# NAD(P)-bd_dom domain-containing protein (orf19.7531), Candida albicans

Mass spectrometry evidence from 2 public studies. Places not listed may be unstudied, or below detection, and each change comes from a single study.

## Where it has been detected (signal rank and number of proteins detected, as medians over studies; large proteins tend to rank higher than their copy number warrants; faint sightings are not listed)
* cultured cells; #1100 of 3300 (1 study)
* bone marrow-derived macrophages (Mus musculus with Candida albicans); #3800 of 9300 (1 study)

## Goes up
* Candida albicans SC5314 cells | YNB-NAG vs YNB minimal medium | 2.9× (n=4)
* Candida albicans SC5314 cells | Lee medium vs YNB minimal medium | 4× (n=4)